SMARCC2 (SWI/SNF related, matrix associated, actin dependent regulator of chromatin subfamily c member 2) in Gallus gallus

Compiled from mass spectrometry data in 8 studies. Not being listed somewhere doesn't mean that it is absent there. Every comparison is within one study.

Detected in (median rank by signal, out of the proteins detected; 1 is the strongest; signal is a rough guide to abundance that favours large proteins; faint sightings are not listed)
bursa of Fabricius (Gallus gallus with Reticuloendotheliosis virus)  #750 of 5600 (1 study)
embryonic fibroblasts  #590 of 2300 (1 study)
midbrain  #1300 of 5800 (1 study)
brain  #2000 of 6300 (1 study)
liver  #2000 of 5300 (1 study)
DT40 cells  #1800 of 4100 (1 study)
chondrogenic micromass culture  #2500 of 5900 (1 study)

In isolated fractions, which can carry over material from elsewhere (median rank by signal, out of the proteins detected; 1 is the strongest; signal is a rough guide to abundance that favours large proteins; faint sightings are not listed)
DT40 cells, chromatin  #750 of 4200 (1 study)

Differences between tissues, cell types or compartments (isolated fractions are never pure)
migrasomes (collagen) vs cell body, in Gallus gallus embryo cells: 2.3-fold lower (n=3)
migrasomes (trypsin) vs cell body, in Gallus gallus embryo cells: 2.4-fold lower (n=2)